# Elongation factor 1-alpha (LOC100785429) in Glycine max

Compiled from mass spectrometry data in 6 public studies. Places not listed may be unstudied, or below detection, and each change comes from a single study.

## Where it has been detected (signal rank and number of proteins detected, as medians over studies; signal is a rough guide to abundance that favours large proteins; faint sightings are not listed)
- alternative protein food  no. 45 of 4300 (1 study)
- root  no. 51 of 5500 (1 study)
- radicle  no. 66 of 3100 (1 study)
- leaf  no. 54 of 1900 (3 studies, 18 to 60)

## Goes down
- low phosphate vs high phosphate, in first trifoliate leaves of soybean (Williams 82) seedlings grown hydroponically: 1.7-fold (n=3)